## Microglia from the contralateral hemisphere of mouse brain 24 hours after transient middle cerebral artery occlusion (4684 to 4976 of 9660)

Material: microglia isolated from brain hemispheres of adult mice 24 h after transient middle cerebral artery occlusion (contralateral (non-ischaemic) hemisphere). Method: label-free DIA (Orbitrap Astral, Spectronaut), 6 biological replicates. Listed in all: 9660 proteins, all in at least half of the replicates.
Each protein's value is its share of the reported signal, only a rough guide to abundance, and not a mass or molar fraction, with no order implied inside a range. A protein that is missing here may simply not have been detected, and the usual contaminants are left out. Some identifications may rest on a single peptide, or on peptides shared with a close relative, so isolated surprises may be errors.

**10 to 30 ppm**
- Aacs [Q9D2R0]
- Abcc1 [O35379]
- Actn2 [Q9JI91]
- Actr5 [Q80US4]
- Ago2 [Q8CJG0]
- Agpat4 [Q8K4X7]
- Aif1l [Q9EQX4]
- Ak4 [Q9WUR9]
- Aldh1b1 [Q9CZS1]
- Amacr [O09174]
- Amdhd2 [Q8JZV7]
- Ampd3 [O08739]
- Ankrd46 [Q8BTZ5]
- Anks1a [P59672]
- Ano6 [Q6P9J9]
- Ap5b1 [Q3TAP4]
- Arhgap18 [Q8K0Q5]
- Atg12 [Q9CQY1]
- Atg4b [Q8BGE6]
- Atp7a [Q64430]
- Atrx [Q61687]
- B3glct [Q8BHT6]
- Bnip2 [O54940]
- Brap [Q99MP8]
- Ca5b [Q9QZA0]
- Camk2g [Q923T9]
- Caskin1 [Q6P9K8]
- Ccdc167 [Q9D162]
- Ccdc25 [Q78PG9]
- Cdk19 [Q8BWD8]
- Cdkal1 [Q91WE6]
- Cep43 [Q66JX5]
- Cept1 [Q8BGS7]
- Cfap251 [E9Q743]
- Cfap52 [Q5F201]
- Cgrrf1 [Q8BMJ7]
- Chmp2b [Q8BJF9]
- Chn2 [Q80XD1]
- Clasrp [Q8CFC7]
- Clec16a [Q80U30]
- Cmc4 [Q61908]
- Cox7a2l [Q61387]
- Csnk1d [Q9DC28]
- Csnk1g3 [Q8C4X2]
- Ctcf [Q61164]
- Cyria [Q8BHZ0]
- D3Ertd751e [Q8BGN2]
- Dda1 [Q9D9Z5]
- Ddx21 [Q9JIK5]
- Dennd2b [Q924W7]
- Diaph1 [O08808]
- Dmd [P11531]
- Dnajc11 [Q5U458]
- Dnajc17 [Q91WT4]
- Dnajc19 [Q9CQV7]
- Dph5 [Q9CWQ0]
- Dpp4 [P28843]
- Drg1 [P32233]
- Ece1 [Q4PZA2]
- Echdc3 [Q9D7J9]
- Efemp1 [Q8BPB5]
- Eif4ebp2 [P70445]
- Eif5b [Q05D44]
- Elac1 [Q8VEB6]
- Elf1 [Q60775]
- Elof1 [P60003]
- Eps8 [Q08509]
- Ess2 [O70279]
- Fads1 [Q920L1]
- Fam107b [Q3TGF2]
- Fam168a [Q8BGZ2]
- Fam171b [Q14CH0]
- Fam210a [Q8BGY7]
- Fam234a [Q8C0Z1]
- Fam32a [Q9CR80]
- Fam76a [Q922G2]
- Fcsk [Q7TMC8]
- Fdxr [Q61578]
- Flad1 [Q8R123]
- Fmo1 [P50285]
- Gas7 [Q60780]
- Gbp3 [Q61107]
- Gca [Q8VC88]
- Gfpt1 [P47856]
- Glipr2 [Q9CYL5]
- Gon7 [P0C8B4]
- Gpr34 [Q9R1K6]
- Gpr84 [Q8CIM5]
- Grem2 [O88273]
- Hdac3 [O88895]
- Herpud1 [Q9JJK5]
- Hic2 [Q9JLZ6]
- Hint3 [Q9CPS6]
- Hmgb3 [O54879]
- Hmgn3 [Q9DCB1]
- Hpgd [Q8VCC1]
- Iap [P03975]
- Icoslg [Q9JHJ8]
- Ift74 [Q8BKE9]
- Impact [O55091]
- Isca1 [Q9D924]
- Itch [Q8C863]
- Kansl2 [Q8BQR4]
- Kcmf1 [Q80UY2]
- Kdsr [Q6GV12]
- Krt7 [Q9DCV7]
- Kyat3 [Q71RI9]
- Lancl2 [Q9JJK2]
- Lbp [Q61805]
- Lmf2 [Q8C3X8]
- Lrch1 [P62046]
- Lrrc47 [Q505F5]
- Lrrfip2 [Q91WK0]
- Luc7l [Q9CYI4]
- Maf [P54843]
- Map2k3 [O09110]
- Mef2d [Q63943]
- Mettl18 [Q9CZ09]
- Mgat1 [P27808]
- Mgme1 [Q9CXC3]
- Mgst3 [Q9CPU4]
- Mks1 [Q5SW45]
- Mmp8 [O70138]
- Mndal [D0QMC3]
- Mospd2 [Q9CWP6]
- Mrpl21 [Q9D1N9]
- Mrpl30 [Q9D7N6]
- Mrps15 [Q9DC71]
- Mrps9 [Q9D7N3]
- Mtmr1 [Q9Z2C4]
- Mvb12b [Q6KAU4]
- Myadm [O35682]
- Myo9b [Q9QY06]
- Naa16 [Q9DBB4]
- Ncoa3 [O09000]
- Ndufaf1 [Q9CWX2]
- Necap1 [Q9CR95]
- Nefl [P08551]
- Nefm [P08553]
- Nemp1 [Q6ZQE4]
- Nfatc1 [O88942]
- Nlrx1 [Q3TL44]
- Nol8 [Q3UHX0]
- Nop16 [Q9CPT5]
- Nudt12 [Q9DCN1]
- Nudt7 [Q99P30]
- Nufip2 [Q5F2E7]
- Odr4 [Q4PJX1]
- Ogfod1 [Q3U0K8]
- Otud4 [B2RRE7]
- Pde3a [Q9Z0X4]
- Pdpr [Q7TSQ8]
- Pelo [Q80X73]
- Pelp1 [Q9DBD5]
- Pex19 [Q8VCI5]
- Pex39 [Q9D727]
- Pex5 [O09012]
- Pfkfb2 [P70265]
- Phf20 [Q8BLG0]
- Phf8 [Q80TJ7]
- Pid1 [Q3UBG2]
- Pih1d1 [Q9CQJ2]
- Plbd1 [Q8VCI0]
- Plch1 [Q4KWH5]
- Pld1 [Q9Z280]
- Pofut2 [Q8VHI3]
- Ppcs [Q8VDG5]
- Ppl [Q9R269]
- Prkaa2 [Q8BRK8]
- Prkce [P16054]
- Prp4k [Q61136]
- Prpf39 [Q8K2Z2]
- Prpf40b [Q80W14]
- Prrt2 [E9PUL5]
- ptchd1 [Q14B62]
- Ptpn12 [P35831]
- Ptpn2 [Q06180]
- Pus10 [Q9D3U0]
- Pus7 [Q91VU7]
- Rab11fip1 [Q9D620]
- Rab11fip5 [Q8R361]
- Rabac1 [Q9Z0S9]
- Rabgap1 [A2AWA9]
- Rabgef1 [Q9JM13]
- Rasa4 [Q6PFQ7]
- Rbm15 [Q0VBL3]
- Rbm33 [Q9CXK9]
- Rdh11 [Q9QYF1]
- Reep3 [Q99KK1]
- Rfk [Q8CFV9]
- Rhpn2 [Q8BWR8]
- Rnf14 [Q9JI90]
- Rngtt [O55236]
- Rpa3 [Q9CQ71]
- Rpp40 [Q8R1F9]
- Rrp1 [P56183]
- Rrp9 [Q91WM3]
- Sat2 [Q6P8J2]
- Scg2 [Q03517]
- Scg3 [P47867]
- Sdhaf1 [Q3U276]
- Selenom [Q8VHC3]
- Senp2 [Q91ZX6]
- Serf2 [P84102]
- Setmar [Q80UJ9]
- Shtn1 [Q8K2Q9]
- Sirt5 [Q8K2C6]
- Sirt7 [Q8BKJ9]
- Sla [Q60898]
- Slc1a4 [O35874]
- Slc23a2 [Q9EPR4]
- Slc33a1 [Q99J27]
- Slc35b4 [Q8CIA5]
- Slc38a9 [Q8BGD6]
- Slc7a1 [Q09143]
- Smad4 [P97471]
- Smarca4 [Q3TKT4]
- Smg8 [Q8VE18]
- Smim12 [Q78RX3]
- Smpd2 [O70572]
- Sp1 [O89090]
- Sp110 [Q8BVK9]
- Stard3 [Q61542]
- Stard5 [Q9EPQ7]
- Stbd1 [Q8C7E7]
- Stk38 [Q91VJ4]
- Swi5 [Q8K3D3]
- Synrg [Q5SV85]
- Syt1 [P46096]
- Taf6 [Q62311]
- Tap1 [P21958]
- Tatdn1 [Q6P8M1]
- Tbc1d22a [Q8R5A6]
- Tbcc [Q8VCN9]
- Tceal5 [Q8CCT4]
- Tcf4 [Q60722]
- Tcp11l2 [Q8K1H7]
- Tgtp2/Tgtp1 [Q3T9E4]
- Thoc2 [B1AZI6]
- Tiam1 [Q60610]
- Timm10b [Q9WV96]
- Timm17b [Q9Z0V7]
- Timm22 [Q9CQ85]
- Tma16 [Q9CR02]
- Tmbim6 [Q9D2C7]
- Tmem19 [Q91W52]
- Tmem209 [Q8BRG8]
- Tmem59l [Q7TNI2]
- Tmem86a [Q9D8N3]
- Tmlhe [Q91ZE0]
- Trappc1 [Q5NCF2]
- Trappc2l [Q9JME7]
- Trappc5 [Q9CQA1]
- Trim24 [Q64127]
- Trim56 [Q80VI1]
- Trip12 [G5E870]
- Trmt1l [A2RSY6]
- Trnau1ap [Q80VC6]
- Tsen2 [Q6P7W5]
- Tsen54 [Q8C2A2]
- Ttc21b [Q0HA38]
- Ttyh1 [Q9D3A9]
- Tubal3 [Q3UX10]
- Tusc3 [Q8BTV1]
- Tyw3 [Q8BSA9]
- Ube2a [Q9Z255]
- Ube2o [Q6ZPJ3]
- Ube4a [E9Q735]
- Unc119b [Q8C4B4]
- Unk [Q8BL48]
- Urod [P70697]
- Usp47 [Q8BY87]
- Uspl1 [Q3ULM6]
- Vps72 [Q62481]
- Vps8 [Q0P5W1]
- Wac [Q924H7]
- Wdr54 [Q9R0D8]
- Wdr6 [Q99ME2]
- Xpc [P51612]
- Yif1b [Q9CX30]
- Ythdf1 [P59326]
- Zc3h15 [Q3TIV5]
- Zfand5 [O88878]
- Zhx1 [P70121]
- Zmym4 [A2A791]
- Znf148 [Q61624]
- Znf263 [Q8CF60]
- Znf280d [Q68FE8]
- Znf346 [Q9R0B7]
- Znf414 [Q9DCK4]
- Znf513 [Q6PD29]
- Znf740 [Q6NZQ6]
- Znf771 [Q8BJ90]